== BPL/LPL catalytic domain-containing protein (PA4286) in Pseudomonas aeruginosa ==

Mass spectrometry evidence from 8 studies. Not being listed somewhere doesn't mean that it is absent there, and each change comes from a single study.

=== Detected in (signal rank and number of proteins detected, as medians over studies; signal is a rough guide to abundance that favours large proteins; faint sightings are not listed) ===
• cultured cells — no. 1500 of 3300 (7 studies, 1100 to 2000)
• cultured cells (Pseudomonas aeruginosa with Pseudomonas phage phiKZ) — no. 1700 of 3300 (1 study)
• cultured cells (Pseudomonas aeruginosa with Pseudomonas phage WCHPA-P1) — no. 2200 of 3400 (1 study)

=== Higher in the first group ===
• hydrogen peroxide (2 h) vs untreated 2 h control — Pseudomonas aeruginosa clinical isolate LESB58 grown in cation-adjusted Mueller-Hinton broth — 2.1-fold (n=4)